Fam169a (Family with sequence similarity 169, member A) in Rattus norvegicus

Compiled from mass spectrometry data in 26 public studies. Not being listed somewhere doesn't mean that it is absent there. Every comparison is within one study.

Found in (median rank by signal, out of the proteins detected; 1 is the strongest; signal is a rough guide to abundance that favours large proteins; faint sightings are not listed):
retina | no. 79 of 350 (1 study)
Sertoli cells | no. 1200 of 4400 (1 study)
cultured neuronal cells | no. 1600 of 6300 (1 study)
brain | no. 1700 of 6100 (2 studies, 1000 to 2300)
neurointermediate lobe of pituitary | no. 2000 of 7400 (2 studies, 1700 to 2200)
cerebellum molecular layer | no. 1700 of 5100 (1 study)
cortical neurons | no. 1700 of 4700 (1 study)
medial amygdala | no. 1700 of 4500 (1 study)
PC12 cells | no. 1800 of 3700 (2 studies, 1700 to 1800)
hippocampus | no. 2200 of 5600 (5 studies, 2000 to 3200)
INS-1E cells | no. 3100 of 10000 (1 study)
frontal cortex | no. 2200 of 4800 (1 study)
primitive heart tube | no. 2700 of 7100 (1 study)
spermatids | no. 2100 of 4200 (1 study)
spermatocytes | no. 2200 of 4300 (1 study)
heart primordium | no. 3000 of 7200 (1 study)
cerebral cortex | no. 2400 of 3900 (1 study)
INS-1 cells | no. 2700 of 5000 (1 study)
cerebellar white matter | no. 2600 of 4900 (1 study)
neocortex | no. 2200 of 3300 (1 study)
nucleus accumbens | no. 3200 of 5900 (2 studies, 3100 to 3300)
testis | no. 3400 of 5600 (1 study)

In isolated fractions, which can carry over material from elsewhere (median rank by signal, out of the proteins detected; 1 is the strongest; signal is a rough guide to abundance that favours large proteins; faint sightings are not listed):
INS-1E cells, nucleus | no. 740 of 9300 (1 study)
INS-1E cells, membranes | no. 2000 of 9300 (1 study)

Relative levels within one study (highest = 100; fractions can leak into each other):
fractions of INS-1E cells: nucleus 100, membranes 19, whole 11, cytoplasm 4

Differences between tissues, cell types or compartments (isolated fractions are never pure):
cytoplasm vs total lysate — Rattus norvegicus INS-1E cells — 4.4× lower (n=3)
nucleus vs total lysate — Rattus norvegicus INS-1E cells — 8.8× higher (n=3)